## Plasmodium falciparum PF3D7_1006700 – Uncharacterized protein

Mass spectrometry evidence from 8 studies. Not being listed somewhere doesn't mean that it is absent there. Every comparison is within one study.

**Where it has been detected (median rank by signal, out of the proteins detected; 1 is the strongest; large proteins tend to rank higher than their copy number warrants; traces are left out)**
cultured cells [rank 440 of 3800 (2 studies, 380 to 500)]
asexual blood stage (Plasmodium falciparum with Homo sapiens) [rank 850 of 5900 (1 study)]
stage V gametocytes [rank 810 of 2300 (1 study)]
cultured cells (Plasmodium falciparum with Homo sapiens) [rank 1200 of 2600 (1 study)]
gametocytes [rank 2400 of 4300 (1 study)]

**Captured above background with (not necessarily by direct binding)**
PhIL1-BirA-GFP with biotin vs wild-type 3D7 with biotin — streptavidin pull-downs from Plasmodium falciparum PfPhIL1-BirA-GFP blood-stage parasites vs streptavidin pull-downs from Plasmodium falciparum 3D7 blood-stage parasites — 3.4x (n=2)
SPM3-BirA*-GFP pull-down vs parental control pull-down — streptavidin pull-downs from Plasmodium falciparum 3D7-iGP stage III gametocytes grown in human erythrocytes — 2.7x (n=3)
PfSAMS-GFP-BirA pull-down vs wild-type NF54 control pull-down — streptavidin pull-downs from schizont-stage Plasmodium falciparum NF54 parasites cultured in human erythrocytes — quantified only in PfSAMS BioID (n=3)